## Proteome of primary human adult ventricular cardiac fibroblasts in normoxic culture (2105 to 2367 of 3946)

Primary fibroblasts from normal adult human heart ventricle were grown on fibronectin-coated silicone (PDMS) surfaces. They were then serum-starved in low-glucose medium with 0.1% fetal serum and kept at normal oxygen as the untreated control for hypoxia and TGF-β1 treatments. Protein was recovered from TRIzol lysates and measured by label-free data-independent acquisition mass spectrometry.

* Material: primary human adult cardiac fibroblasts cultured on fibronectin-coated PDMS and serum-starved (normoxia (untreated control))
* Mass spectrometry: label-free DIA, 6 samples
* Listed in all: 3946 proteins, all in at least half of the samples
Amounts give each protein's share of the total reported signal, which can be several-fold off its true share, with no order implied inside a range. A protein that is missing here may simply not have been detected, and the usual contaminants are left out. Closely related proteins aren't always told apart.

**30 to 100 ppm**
AAMDC (Mth938 domain-containing protein); ABCF3 (ATP-binding cassette sub-family F member 3); ABHD14B (Putative protein-lysine deacylase ABHD14B); ACOT1 (Acyl-coenzyme A thioesterase 1); ACOX3 (Peroxisomal acyl-coenzyme A oxidase 3); ACSL1 (Long-chain-fatty-acid--CoA ligase 1); ACSS2 (Acetyl-coenzyme A synthetase, cytoplasmic); ACTR10 (Actin-related protein 10); ACYP1 (Acylphosphatase-1); ADI1 (Acireductone dioxygenase); ADPGK (ADP-dependent glucokinase); AHNAK2 (Protein AHNAK2); AKT1 (RAC-alpha serine/threonine-protein kinase); ANK3 (Ankyrin-3); ANTXR2 (Anthrax toxin receptor 2); AP1S1 (AP-1 complex subunit sigma-1A); APOOL (MICOS complex subunit MIC27); ARFGAP1 (ADP-ribosylation factor GTPase-activating protein 1); ARFGAP2 (ADP-ribosylation factor GTPase-activating protein 2); ARHGEF7 (Rho guanine nucleotide exchange factor 7); ARL2 (ADP-ribosylation factor-like protein 2); ARMC9 (LisH domain-containing protein ARMC9); ARMT1 (Damage-control phosphatase ARMT1).
ARRB1 (Beta-arrestin-1); ASAP1 (Arf-GAP with SH3 domain, ANK repeat and PH domain-containing protein 1); ATOX1 (Copper transport protein ATOX1); ATP1B1 (Sodium/potassium-transporting ATPase subunit beta-1); ATP5IF1 (ATPase inhibitor, mitochondrial); BABAM1 (BRISC and BRCA1-A complex member 1); BCLAF1 (Bcl-2-associated transcription factor 1); BNIP1 (Vesicle transport protein SEC20); BTN3A3 (Butyrophilin subfamily 3 member A3); C4A/C4B (Complement C4-A); CALHM5 (Calcium homeostasis modulator protein 5); CAV2 (Caveolin-2); CC2D1A (Coiled-coil and C2 domain-containing protein 1A); CCS (Copper chaperone for superoxide dismutase); CDC42EP2 (Cdc42 effector protein 2); CDH6 (Cadherin-6); CDK5RAP3 (CDK5 regulatory subunit-associated protein 3); CEP170 (Centrosomal protein of 170 kDa); CERCAM (Inactive glycosyltransferase 25 family member 3); CFAP20 (Cilia- and flagella-associated protein 20); CKAP5 (Cytoskeleton-associated protein 5); CLPP (ATP-dependent Clp protease proteolytic subunit, mitochondrial); CLTB (Clathrin light chain B).
CMAS (N-acylneuraminate cytidylyltransferase); COL2A1 (Collagen alpha-1(II) chain); COX20 (Cytochrome c oxidase assembly protein COX20, mitochondrial); CPA4 (Carboxypeptidase A4); CPSF6 (Cleavage and polyadenylation specificity factor subunit 6); CRABP2 (Cellular retinoic acid-binding protein 2); CSNK1D (Casein kinase I isoform delta); CTBP1 (C-terminal-binding protein 1); CTIF (CBP80/20-dependent translation initiation factor); CUL5 (Cullin-5); CYFIP1 (Cytoplasmic FMR1-interacting protein 1); CYTH3 (Cytohesin-3); DCAF8 (DDB1- and CUL4-associated factor 8); DCBLD2 (Discoidin, CUB and LCCL domain-containing protein 2); DHX29 (ATP-dependent RNA helicase DHX29); DIABLO (Diablo IAP-binding mitochondrial protein); DLGAP4 (Disks large-associated protein 4); DNAJB1 (DnaJ homolog subfamily B member 1); DNASE2 (Deoxyribonuclease-2-alpha); DRAP1 (Dr1-associated corepressor); EFEMP1 (EGF-containing fibulin-like extracellular matrix protein 1); EFHD2 (EF-hand domain-containing protein D2); EFTUD2 (116 kDa U5 small nuclear ribonucleoprotein component).
EGFR (Epidermal growth factor receptor); EIF5B (Eukaryotic translation initiation factor 5B); EIPR1 (EARP and GARP complex-interacting protein 1); ELMO2 (Engulfment and cell motility protein 2); ENDOG (Endonuclease G, mitochondrial); ERGIC2 (Endoplasmic reticulum-Golgi intermediate compartment protein 2); ERLEC1 (Endoplasmic reticulum lectin 1); EXOC3 (Exocyst complex component 3); EXOC8 (Exocyst complex component 8); FABP4 (Fatty acid-binding protein, adipocyte); FAHD1 (Oxaloacetate tautomerase FAHD1, mitochondrial); FAM50A (Protein FAM50A); FARP1 (FERM, ARHGEF and pleckstrin domain-containing protein 1); FAS (Tumor necrosis factor receptor superfamily member 6); FBLIM1 (Filamin-binding LIM protein 1); FNTA (Protein farnesyltransferase/geranylgeranyltransferase type-1 subunit alpha); GALNT5 (Polypeptide N-acetylgalactosaminyltransferase 5); GFM1 (Elongation factor G, mitochondrial); GHITM (Growth hormone-inducible transmembrane protein); GMPR2 (GMP reductase 2); GOSR2 (Golgi SNAP receptor complex member 2); GSK3B (Glycogen synthase kinase-3 beta); GSTT1 (Glutathione S-transferase theta-1).
GULP1 (PTB domain-containing engulfment adapter protein 1); H1-10 (Histone H1.10); H6PD (GDH/6PGL endoplasmic bifunctional protein); HDDC2 (5'-deoxynucleotidase HDDC2); HEBP2 (Heme-binding protein 2); HIBCH (3-hydroxyisobutyryl-CoA hydrolase, mitochondrial); HK2 (Hexokinase-2); HMGA2 (High mobility group protein HMGI-C); HSDL2 (Hydroxysteroid dehydrogenase-like protein 2); ICAM1 (Intercellular adhesion molecule 1); IFIT1 (Antiviral innate immune response effector IFIT1); IGFBP4 (Insulin-like growth factor-binding protein 4); INPP5A (Inositol polyphosphate-5-phosphatase A); IRAG1 (Inositol 1,4,5-triphosphate receptor associated 1); ISCU (Iron-sulfur cluster assembly enzyme ISCU); KGD4 (Alpha-ketoglutarate dehydrogenase component 4); KPNA3 (Importin subunit alpha-4); KYAT3 (Kynurenine--oxoglutarate transaminase 3); LAMB2 (Laminin subunit beta-2); LARP6 (La-related protein 6); LPCAT2 (Lysophosphatidylcholine acyltransferase 2); LPIN1 (Phosphatidate phosphatase LPIN1); LUZP1 (Leucine zipper protein 1).
M6PR (Cation-dependent mannose-6-phosphate receptor); MANBA (Beta-mannosidase); MAP1S (Microtubule-associated protein 1S); MAPK14 (Mitogen-activated protein kinase 14); MBNL1 (Muscleblind-like protein 1); MCCC2 (Methylcrotonoyl-CoA carboxylase beta chain, mitochondrial); ME2 (NAD-dependent malic enzyme, mitochondrial); METAP2 (Methionine aminopeptidase 2); MFF (Mitochondrial fission factor); MGARP (Protein MGARP); MGAT2 (Alpha-1,6-mannosyl-glycoprotein 2-beta-N-acetylglucosaminyltransferase); MIA2 (Melanoma inhibitory activity protein 2); MINDY3 (Ubiquitin carboxyl-terminal hydrolase MINDY-3); MMAB (Corrinoid adenosyltransferase MMAB); MPZL1 (Myelin protein zero-like protein 1); MRPL13 (Large ribosomal subunit protein uL13m); MRPL22 (Large ribosomal subunit protein uL22m); MRPS7 (Small ribosomal subunit protein uS7m); MRPS9 (Small ribosomal subunit protein uS9m); MRTO4 (mRNA turnover protein 4 homolog); MSRB3 (Methionine-R-sulfoxide reductase B3); MTX1 (Metaxin-1); MTX2 (Metaxin-2).
MXRA8 (Matrix remodeling-associated protein 8); MYO6 (Unconventional myosin-VI); NAA10 (N-alpha-acetyltransferase 10); NAA15 (N-alpha-acetyltransferase 15, NatA auxiliary subunit); NAAA (N-acylethanolamine-hydrolyzing acid amidase); NDRG3 (Protein NDRG3); NDUFA13 (NADH dehydrogenase [ubiquinone] 1 alpha subcomplex subunit 13); NDUFA8 (NADH dehydrogenase [ubiquinone] 1 alpha subcomplex subunit 8); NDUFS7 (NADH dehydrogenase [ubiquinone] iron-sulfur protein 7, mitochondrial); NECAP1 (Adaptin ear-binding coat-associated protein 1); NFASC (Neurofascin); NFKB1 (Nuclear factor NF-kappa-B p105 subunit); NPM3 (Nucleoplasmin-3); NTPCR (Cancer-related nucleoside-triphosphatase); NUDCD3 (NudC domain-containing protein 3); NUDT2 (Bis(5'-nucleosyl)-tetraphosphatase [asymmetrical]); NUMBL (Numb-like protein); NUP54 (Nucleoporin p54); OPA1 (Dynamin-like GTPase OPA1, mitochondrial); OSBPL9 (Oxysterol-binding protein-related protein 9); PAIP1 (Polyadenylate-binding protein-interacting protein 1); PALS2 (Protein PALS2); PANK4 (4'-phosphopantetheine phosphatase).
PAXX (Protein PAXX); PCYOX1L (Prenylcysteine oxidase 1-like); PDPR (Pyruvate dehydrogenase phosphatase regulatory subunit, mitochondrial); PGAM5 (Serine/threonine-protein phosphatase PGAM5, mitochondrial); PGP (Glycerol-3-phosphate phosphatase); PHLDB2 (Pleckstrin homology-like domain family B member 2); PIP4K2A (Phosphatidylinositol 5-phosphate 4-kinase type-2 alpha); PIR (Pirin); PITRM1 (Presequence protease, mitochondrial); PKD2 (Polycystin-2); PLAT (Tissue-type plasminogen activator); PLPP1 (Phospholipid phosphatase 1); PMVK (Phosphomevalonate kinase); PPCS (Phosphopantothenate--cysteine ligase); PPFIA1 (Liprin-alpha-1); PPM1G (Protein phosphatase 1G); PPP1R2 (Protein phosphatase inhibitor 2); PPP2R5E (Serine/threonine-protein phosphatase 2A 56 kDa regulatory subunit epsilon isoform); PPP5C (Serine/threonine-protein phosphatase 5); PREB (Guanine nucleotide-exchange factor SEC12); PRPF4 (U4/U6 small nuclear ribonucleoprotein Prp4); PRPSAP1 (Phosphoribosyl pyrophosphate synthase-associated protein 1); PRR15 (Proline-rich protein 15).
PSME3 (Proteasome activator complex subunit 3); PSMG1 (Proteasome assembly chaperone 1); PTDSS1 (Phosphatidylserine synthase 1); PTPRK (Receptor-type tyrosine-protein phosphatase kappa); PWP1 (Periodic tryptophan protein 1 homolog); QKI (KH domain-containing RNA-binding protein QKI); RAB8B (Ras-related protein Rab-8B); RABIF (Guanine nucleotide exchange factor MSS4); RAD23A (UV excision repair protein RAD23 homolog A); RBBP9 (Serine hydrolase RBBP9); RBMS2 (RNA-binding motif, single-stranded-interacting protein 2); RDH14 (Retinol dehydrogenase 14); RECK (Reversion-inducing cysteine-rich protein with Kazal motifs); RELA (Transcription factor p65); RNF13 (E3 ubiquitin-protein ligase RNF13); RNPS1 (RNA-binding protein with serine-rich domain 1); RPA1 (Replication protein A 70 kDa DNA-binding subunit); RPF2 (Ribosome production factor 2 homolog); RPRD1B (Regulation of nuclear pre-mRNA domain-containing protein 1B); RSL1D1 (Ribosomal L1 domain-containing protein 1); SAFB (Scaffold attachment factor B1); SAFB2/SAFB (Scaffold attachment factor B2); SASH1 (SAM and SH3 domain-containing protein 1).
SCAMP1 (Secretory carrier-associated membrane protein 1); SCAMP3 (Secretory carrier-associated membrane protein 3); SCAMP4 (Secretory carrier-associated membrane protein 4); SCUBE3 (Signal peptide, CUB and EGF-like domain-containing protein 3); SF3A2 (Splicing factor 3A subunit 2); SF3B4 (Splicing factor 3B subunit 4); SF3B6 (Splicing factor 3B subunit 6); SGTA (Small glutamine-rich tetratricopeptide repeat-containing protein alpha); SGTB (Small glutamine-rich tetratricopeptide repeat-containing protein beta); SH2D4A (SH2 domain-containing protein 4A); SH3KBP1 (SH3 domain-containing kinase-binding protein 1); SIDT2 (SID1 transmembrane family member 2); SIGMAR1 (Sigma non-opioid intracellular receptor 1); SLC2A3 (Solute carrier family 2, facilitated glucose transporter member 3); SLC33A1 (Acetyl-coenzyme A transporter 1); SLC38A2 (Sodium-coupled neutral amino acid symporter 2); SMU1 (WD40 repeat-containing protein SMU1); SNX5 (Sorting nexin-5); SPPL2A (Signal peptide peptidase-like 2A); SPR (Sepiapterin reductase); SRPX (Sushi repeat-containing protein SRPX); SRR (Serine racemase); SRSF6 (Serine/arginine-rich splicing factor 6).
SSRP1 (FACT complex subunit SSRP1); STAM (Signal transducing adapter molecule 1); STAT2 (Signal transducer and activator of transcription 2); SURF1 (Surfeit locus protein 1); SYDE1 (Rho GTPase-activating protein SYDE1); TGFB1 (Transforming growth factor beta-1 proprotein); TIMP3 (Metalloproteinase inhibitor 3); TM9SF1 (Transmembrane 9 superfamily member 1); TMEM126A (Transmembrane protein 126A); TMEM230 (Transmembrane protein 230); TMSB10 (Thymosin beta-10); TP53BP1 (TP53-binding protein 1); TPP2 (Tripeptidyl-peptidase 2); TRAPPC4 (Trafficking protein particle complex subunit 4); TRIP6 (Thyroid receptor-interacting protein 6); TSFM (Elongation factor Ts, mitochondrial); TSSC4 (U5 small nuclear ribonucleoprotein TSSC4); TTLL12 (Tubulin--tyrosine ligase-like protein 12); TXNRD2 (Thioredoxin reductase 2, mitochondrial); UAP1L1 (UDP-N-acetylhexosamine pyrophosphorylase-like protein 1); UBE2R2 (Ubiquitin-conjugating enzyme E2 R2); UCK2 (Uridine-cytidine kinase 2); UMPS (Uridine 5'-monophosphate synthase).
USP15 (Ubiquitin carboxyl-terminal hydrolase 15); VAMP2/VAMP3 (Vesicle-associated membrane protein 2); VMP1 (Vacuole membrane protein 1); VPS4A (Vacuolar protein sorting-associated protein 4A); WDFY1 (WD repeat and FYVE domain-containing protein 1); WDR5 (WD repeat-containing protein 5); WFS1 (Wolframin); XXYLT1 (Xyloside xylosyltransferase 1); YES1 (Tyrosine-protein kinase Yes); YIPF5 (Protein YIPF5).